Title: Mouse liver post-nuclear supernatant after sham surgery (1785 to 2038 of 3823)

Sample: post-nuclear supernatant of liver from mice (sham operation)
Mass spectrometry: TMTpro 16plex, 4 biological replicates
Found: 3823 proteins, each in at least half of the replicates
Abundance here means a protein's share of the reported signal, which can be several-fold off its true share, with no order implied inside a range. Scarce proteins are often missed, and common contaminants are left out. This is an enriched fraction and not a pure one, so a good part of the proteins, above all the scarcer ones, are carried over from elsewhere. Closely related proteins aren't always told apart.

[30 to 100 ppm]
gene	name	usual location
Abat	4-aminobutyrate aminotransferase, mitochondrial	mitochondrion
Acad8	Isobutyryl-CoA dehydrogenase, mitochondrial	mitochondrion
Acadsb	Short/branched chain specific acyl-CoA dehydrogenase, mitochondrial	mitochondrion
Acat2	Acetyl-CoA acetyltransferase, cytosolic	cytoplasm and cytosol
Acsl4	Long-chain-fatty-acid--CoA ligase 4	mitochondrion and peroxisome
Acsm5	Acyl-coenzyme A synthetase ACSM5, mitochondrial	mitochondrion
Actr10	Actin-related protein 10	cytoplasm and cytoskeleton
Adi1	Acireductone dioxygenase	cytoplasm and nucleus
Adprs	ADP-ribosylhydrolase ARH3	nucleus and cytoplasm
Aip	AH receptor-interacting protein	cytoplasm
Akr1c20	Akr1c20 protein	
Alkbh5	RNA demethylase ALKBH5	nucleus
Ank3	Ankyrin-3	cytoplasm and cytoskeleton
Apoa2	Apolipoprotein A-II	secreted
Apoa5	Apolipoprotein A-V	secreted and early endosome
Arf4	ADP-ribosylation factor 4	Golgi and membrane
Arfgef1	Brefeldin A-inhibited guanine nucleotide-exchange protein 1	cytoplasm and perinuclear region
Arhgef1	Rho guanine nucleotide exchange factor 1	cytoplasm and membrane
Armt1	Damage-control phosphatase ARMT1	
Atp5pb	ATP synthase peripheral stalk subunit b, mitochondrial	mitochondrion
Atp6v0d1	V-type proton ATPase subunit d 1	membrane and lysosome
Atp6v1g1	V-type proton ATPase subunit G 1	apical cell membrane
Baiap2	BAR/IMD domain-containing adapter protein 2	cytoplasm and membrane
Baz1b	Tyrosine-protein kinase BAZ1B	nucleus
Bet1	BET1 homolog	endoplasmic reticulum and Golgi
Bud31	Protein BUD31 homolog	nucleus
Carhsp1	Calcium-regulated heat stable protein 1	cytoplasm and p-body
Casp6	Caspase-6	cytoplasm and nucleus
Cd82	CD82 antigen	cell membrane and cytoplasmic vesicle
Cenpv	Centromere protein V	chromosome and centromere
Chac2	Putative glutathione-specific gamma-glutamylcyclotransferase 2	cytoplasm and cytosol
Cherp	Calcium homeostasis endoplasmic reticulum protein	cytoplasm and perinuclear region
Chm	Rab proteins geranylgeranyltransferase component A 1	cytoplasm and cytosol
Cmpk2	UMP-CMP kinase 2, mitochondrial	mitochondrion
Cnpy3	Protein canopy homolog 3	endoplasmic reticulum
Col18a1	Collagen alpha-1(XVIII) chain	secreted and extracellular space
Cops5	COP9 signalosome complex subunit 5	cytoplasm and cytosol
Copz1	Coatomer subunit zeta-1	cytoplasm and Golgi
Cpn1	Carboxypeptidase N catalytic chain	secreted and extracellular space
Creld1	Protein disulfide isomerase Creld1	membrane
Cul5	Cullin-5	nucleus
Cwc15	Spliceosome-associated protein CWC15 homolog	nucleus
Cyp27a1	Sterol 26-hydroxylase, mitochondrial	mitochondrion
Cyp2c67	Cytochrome P450, family 2, subfamily c, polypeptide 67	
Cyp3a25	Cytochrome P450 3A25	endoplasmic reticulum and microsome membrane
Dap	Death-associated protein 1	
Dcun1d1	DCN1-like protein 1	nucleus and cytoplasm
Ddrgk1	DDRGK domain-containing protein 1	endoplasmic reticulum
Dhrs11	Dehydrogenase/reductase SDR family member 11	secreted
Dhrs7	Dehydrogenase/reductase SDR family member 7	endoplasmic reticulum
Dnajb12	DnaJ homolog subfamily B member 12	endoplasmic reticulum and nucleus
Dnajc2	DnaJ homolog subfamily C member 2	nucleus and cytoplasm
Dynll2	Dynein light chain 2, cytoplasmic	cytoplasm and cytoskeleton
Echdc3	Enoyl-CoA hydratase domain-containing protein 3, mitochondrial	mitochondrion
Eif2b1	Translation initiation factor eIF2B subunit alpha	cytoplasm and cytosol
Eif2d	Eukaryotic translation initiation factor 2D	cytoplasm
Eif3f	Eukaryotic translation initiation factor 3 subunit F	cytoplasm
Eif4e	Eukaryotic translation initiation factor 4E	cytoplasm and p-body
Eif6	Eukaryotic translation initiation factor 6	cytoplasm and nucleus
Eloc	Elongin-C	nucleus
Emc1	ER membrane protein complex subunit 1	endoplasmic reticulum
Emc7	Endoplasmic reticulum membrane protein complex subunit 7	endoplasmic reticulum
Epn1	Epsin-1	cytoplasm and cell membrane
Erlec1	Endoplasmic reticulum lectin 1	endoplasmic reticulum
Erlin1	Erlin-1	endoplasmic reticulum
Erp29	Endoplasmic reticulum resident protein 29	endoplasmic reticulum and melanosome
Exosc10	Exosome complex component 10	cytoplasm and nucleus
Fabp7	Fatty acid-binding protein, brain	cytoplasm
Fadd	FAS-associated death domain protein	cytoplasm
Fam114a1	Protein Noxp20	cytoplasm
Fbln1	Fibulin-1	secreted and extracellular space
Fen1	Flap endonuclease 1	nucleus and nucleolus
Fetub	Fetuin-B	secreted
Fhl1	Four and a half LIM domains protein 1	cytoplasm and nucleus
Fip1l1	Pre-mRNA 3'-end-processing factor FIP1	nucleus
Fscn1	Fascin	cytoplasm and cytosol
Fubp3	Far upstream element (FUSE)-binding protein 3	
Gak	Cyclin-G-associated kinase	cytoplasm and perinuclear region
Gba1	Lysosomal acid glucosylceramidase	lysosome
Gch1	GTP cyclohydrolase 1	cytoplasm and nucleus
Gldc	Glycine dehydrogenase (decarboxylating), mitochondrial	mitochondrion
Glrx	Glutaredoxin-1	cytoplasm
Gls2	Glutaminase liver isoform, mitochondrial	mitochondrion
Gmppa	Mannose-1-phosphate guanylyltransferase regulatory subunit alpha	cytoplasm
Gnpnat1	Glucosamine 6-phosphate N-acetyltransferase	Golgi and endosome membrane
Gns	N-acetylglucosamine-6-sulfatase	lysosome
Gpld1	Phosphatidylinositol-glycan-specific phospholipase D	secreted
Grb2	Growth factor receptor-bound protein 2	nucleus and cytoplasm
Grpel1	GrpE protein homolog 1, mitochondrial	mitochondrion
Gstm6	Glutathione S-transferase Mu 6	cytoplasm
Guk1	Guanylate kinase	photoreceptor inner segment and cytoplasm
Gyg1	Glycogenin-1	cytoplasm and nucleus
Hacd3	Very-long-chain (3R)-3-hydroxyacyl-CoA dehydratase 3	endoplasmic reticulum
Hdac6	Protein deacetylase HDAC6	cytoplasm and cytoskeleton
Hdhd2	Haloacid dehalogenase-like hydrolase domain-containing protein 2	
Hexim1	Protein HEXIM1	nucleus and cytoplasm
Hmgb3	High mobility group protein B3	nucleus and chromosome
Hpgd	15-hydroxyprostaglandin dehydrogenase [NAD(+)]	cytoplasm
Hs1bp3	HCLS1-binding protein 3	
Hspa2	Heat shock-related 70 kDa protein 2	cytoplasm and cytoskeleton
Htatip2	Protein HTATIP2	cytoplasm
Ido2	Indoleamine 2,3-dioxygenase 2	
Igha	Immunoglobulin heavy constant alpha	
Igtp	Immunity-related GTPase family M protein 3	endoplasmic reticulum and cytoplasmic vesicle membrane
Immt	MICOS complex subunit Mic60	mitochondrion
Ipo7	Importin-7	cytoplasm and nucleus
Ipo9	Importin-9	cytoplasm and nucleus
Irs1	Insulin receptor substrate 1	cytoplasm and nucleus
Kank1	KN motif and ankyrin repeat domains 1	cytoplasm and cell cortex
Kdsr	3-ketodihydrosphingosine reductase	endoplasmic reticulum
Kpna3	Importin subunit alpha-4	cytoplasm and nucleus
Ldhd	Probable D-lactate dehydrogenase, mitochondrial	mitochondrion
Ldlr	Low-density lipoprotein receptor	cell membrane and membrane
Lman2	Vesicular integral-membrane protein VIP36	Golgi
Lpin2	Phosphatidate phosphatase LPIN2	nucleus and cytoplasm
Lrpprc	Leucine-rich PPR motif-containing protein, mitochondrial	mitochondrion and nucleus
Lsr	Lipolysis-stimulated lipoprotein receptor	cell membrane and cell junction
Lss	Lanosterol synthase	endoplasmic reticulum
Map2k3	Dual specificity mitogen-activated protein kinase kinase 3	
Mapre3	Microtubule-associated protein RP/EB family member 3	cytoplasm and cytoskeleton
Mettl2	tRNA N(3)-cytidine methyltransferase METTL2	cytoplasm
Mfap1a	Microfibrillar-associated protein 1A	nucleus
Mlxipl	Carbohydrate-responsive element-binding protein	nucleus
Mob2	MOB kinase activator 2	nucleus and cytoplasm
Mtco2	Cytochrome c oxidase subunit 2	mitochondrion
Mthfs	5-formyltetrahydrofolate cyclo-ligase	cytoplasm
Mtor	Serine/threonine-protein kinase mTOR	lysosome and endoplasmic reticulum
Naa35	N-alpha-acetyltransferase 35, NatC auxiliary subunit	cytoplasm
Naa50	N-alpha-acetyltransferase 50	cytoplasm and nucleus
Napg	Gamma-soluble NSF attachment protein	membrane and Golgi
Nck1	SH2/SH3 adapter protein Nck1	cytoplasm and endoplasmic reticulum
Ndufs1	NADH-ubiquinone oxidoreductase 75 kDa subunit, mitochondrial	mitochondrion
Nfic	Nuclear factor 1 C-type	nucleus
Nhlrc2	NHL repeat-containing protein 2	cytoplasm and cytosol
Nipsnap1	Protein NipSnap homolog 1	mitochondrion
Nln	Neurolysin, mitochondrial	mitochondrion and cytoplasm
Nme1	Nucleoside diphosphate kinase A	cytoplasm and nucleus
Nqo1	NAD(P)H dehydrogenase [quinone] 1	cytoplasm and cytosol
Nudcd1	NudC domain-containing protein 1	cytoplasm and nucleus
Nudt5	ADP-sugar pyrophosphatase	nucleus
Osbpl9	Oxysterol-binding protein-related protein 9	late endosome membrane and Golgi
Otub1	Ubiquitin thioesterase OTUB1	cytoplasm
Otud6b	Deubiquitinase OTUD6B	
Otulin	Ubiquitin thioesterase otulin	cytoplasm
Oxr1	Oxidation resistance protein 1	mitochondrion and nucleus
Pafah2	Platelet-activating factor acetylhydrolase 2, cytoplasmic	cytoplasm and membrane
Pard3	Partitioning defective 3 homolog	cytoplasm and endomembrane system
Pcbp2	Poly(rC)-binding protein 2	nucleus and cytoplasm
Pccb	Propionyl-CoA carboxylase beta chain, mitochondrial	mitochondrion
Pctp	Phosphatidylcholine transfer protein	cytoplasm
Pds5a	Sister chromatid cohesion protein PDS5 homolog A	nucleus
Pex19	Peroxisomal biogenesis factor 19	cytoplasm and peroxisome
Pfdn2	Prefoldin subunit 2	nucleus and cytoplasm
Pgp	Glycerol-3-phosphate phosphatase	
Pgrmc2	Membrane-associated progesterone receptor component 2	membrane and nucleus
Phf3	PHD finger protein 3	
Phf5a	PHD finger-like domain-containing protein 5A	nucleus
Phlda1	Pleckstrin homology-like domain family A member 1	cytoplasm and cytoplasmic vesicle
Polr2a	DNA-directed RNA polymerase II subunit RPB1	nucleus and cytoplasm
Ppat	Amidophosphoribosyltransferase	
Ppfia1	Ppfia1 protein	
Ppm1f	Protein phosphatase 1F	
Ppp4r2	Serine/threonine-protein phosphatase 4 regulatory subunit 2	cytoplasm and cytoskeleton
Ppt1	Palmitoyl-protein thioesterase 1	lysosome and secreted
Prcp	Lysosomal Pro-X carboxypeptidase	lysosome
Preb	Guanine nucleotide-exchange factor SEC12	endoplasmic reticulum and nucleus
Prpf40a	Pre-mRNA-processing factor 40 homolog A	nucleus
Rab5c	Ras-related protein Rab-5C	cell membrane and early endosome membrane
Rad23a	UV excision repair protein RAD23 homolog A	nucleus
Ralbp1	RalA-binding protein 1	cell membrane and cytoplasm
Ranbp10	Ran-binding protein 10	cytoplasm and nucleus
Ranbp3	Ran-binding protein 3	cytoplasm and nucleus
Raph1	Ras association (RalGDS/AF-6) and pleckstrin homology domains 1	
Rbbp6	E3 ubiquitin-protein ligase RBBP6	nucleus and nucleolus
Rbm17	Splicing factor 45	nucleus
Rcc1	Regulator of chromosome condensation	nucleus and chromosome
Rgl3	Ral guanine nucleotide dissociation stimulator-like 3	
Riok3	Serine/threonine-protein kinase RIO3	cytoplasm
Rnf114	E3 ubiquitin-protein ligase RNF114	cytoplasm and nucleus
Rnf40	E3 ubiquitin-protein ligase BRE1B	nucleus
Rprd1b	Regulation of nuclear pre-mRNA domain-containing protein 1B	nucleus
Rps29	Small ribosomal subunit protein uS14	cytoplasm and cytosol
Sap18	Histone deacetylase complex subunit SAP18	nucleus and cytoplasm
Scyl1	N-terminal kinase-like protein	cytoplasm and cytoskeleton
Scyl2	SCY1-like protein 2	cytoplasmic vesicle and clathrin-coated vesicle
Sdhb	Succinate dehydrogenase [ubiquinone] iron-sulfur subunit, mitochondrial	mitochondrion
Sdsl	Serine dehydratase-like	
Sec61a1	Protein transport protein Sec61 subunit alpha isoform 1	endoplasmic reticulum
Serpind1	Heparin cofactor 2	
Serpinh1	Serpin H1	endoplasmic reticulum
Sh3bgrl	Adapter Sh3bgrl	cytoplasm and cytosol
Sh3bgrl3	SH3 domain-binding glutamic acid-rich-like protein 3	cytoplasm and cytosol
Sirt5	NAD-dependent protein deacylase sirtuin-5, mitochondrial	mitochondrion and cytoplasm
Slc22a28	Predicted gene, EG434674	
Slc25a5	ADP/ATP translocase 2	mitochondrion and membrane
Slc26a1	Sulfate anion transporter 1	cell membrane and basolateral cell membrane
Slc37a4	Solute carrier family 37 (glucose-6-phosphate transporter), member 4	
Slc39a7	Zinc transporter SLC39A7	endoplasmic reticulum and Golgi
Snrpb	Small nuclear ribonucleoprotein-associated protein B	cytoplasm and cytosol
Snrpd3	Small nuclear ribonucleoprotein Sm D3	cytoplasm and cytosol
Snx4	Sorting nexin-4	early endosome and early endosome membrane
Soat2	Sterol O-acyltransferase 2	endoplasmic reticulum
Sod3	Extracellular superoxide dismutase [Cu-Zn]	secreted and extracellular space
Sorbs1	Sorbin and SH3 domain-containing protein 1	cell junction and adherens junction
Sqstm1	Sequestosome-1	cytoplasmic vesicle and autophagosome
Sri	Sorcin	cytoplasm and sarcoplasmic reticulum membrane
Stat2	Signal transducer and activator of transcription 2	cytoplasm and nucleus
Stim1	Stromal interaction molecule 1	cell membrane and endoplasmic reticulum
Strn	Striatin	cytoplasm and membrane
Stub1	E3 ubiquitin-protein ligase CHIP	cytoplasm and nucleus
Stxbp3	Syntaxin-binding protein 3	cytoplasm and cytosol
Sugt1	Protein SGT1 homolog	cytoplasm and nucleus
Tapbp	Tapasin	endoplasmic reticulum
Tars3	Threonine--tRNA ligase 2, cytoplasmic	cytoplasm and nucleus
Tbc1d17	TBC1 domain family member 17	cytoplasmic vesicle and autophagosome
Tbc1d8b	TBC1 domain family member 8B	cytoplasm and cytosol
Tbc1d9b	TBC1 domain family member 9B	membrane
Tcea3	Transcription elongation factor A protein 3	nucleus
Thoc2	THO complex subunit 2	nucleus and cytoplasm
Tiprl	TIP41-like protein	cytoplasm
Tjp3	Tight junction protein ZO-3	cell membrane and cell junction
Tm9sf4	Transmembrane 9 superfamily member 4	membrane and Golgi
Tma7	Translation machinery-associated protein 7	
Tmem38b	Trimeric intracellular cation channel type B	endoplasmic reticulum
Tmpo	Lamina-associated polypeptide 2, isoforms alpha/zeta	nucleus and chromosome
Tom1	Target of Myb1 membrane trafficking protein	cytoplasm and endosome membrane
Trap1	Heat shock protein 75 kDa, mitochondrial	mitochondrion
Trappc11	Trafficking protein particle complex subunit 11	Golgi
Triobp	TRIO and F-actin-binding protein	nucleus and cytoplasm
Trip12	E3 ubiquitin-protein ligase TRIP12	nucleus and nucleoplasm
Tsnax	Translin-associated protein X	cytoplasm and perinuclear region
Txndc12	Thioredoxin domain-containing protein 12	endoplasmic reticulum
Txnrd2	Thioredoxin reductase 2, mitochondrial	mitochondrion
Uba3	NEDD8-activating enzyme E1 catalytic subunit	
Uba6	Ubiquitin-like modifier-activating enzyme 6	
Ube2d3	Ubiquitin-conjugating enzyme E2 D3	cell membrane and endosome membrane
Ube2r2	Ubiquitin-conjugating enzyme E2 R2	
Ube3a	Ubiquitin-protein ligase E3A	cytoplasm and nucleus
Ugt3a1	UDP-glucuronosyltransferase 3A1	membrane
Unc119b	Protein unc-119 homolog B	cell projection and cilium
Uqcrfs1	Cytochrome b-c1 complex subunit Rieske, mitochondrial	mitochondrion
Usp24	Ubiquitin carboxyl-terminal hydrolase 24	
Vbp1	Prefoldin subunit 3	cytoplasm and nucleus
Vps26a	Vacuolar protein sorting-associated protein 26A	cytoplasm and endosome membrane
Vps36	Vacuolar protein-sorting-associated protein 36	cytoplasm and endosome
Vwa8	von Willebrand factor A domain-containing protein 8	mitochondrion
Wdr91	WD repeat-containing protein 91	early endosome membrane and late endosome membrane
Xpo7	Exportin-7	cytoplasm and nucleus
Ythdf3	YTH domain-containing family protein 3	cytoplasm and cytosol
Zc3h14	Zinc finger CCCH domain-containing protein 14	nucleus
Zc3h18	Zinc finger CCCH domain-containing protein 18	nucleus
Znf326	DBIRD complex subunit ZNF326	nucleus
Znf330	Zinc finger protein 330	nucleus and nucleolus
Zpr1	Zinc finger protein ZPR1	nucleus and cytoplasm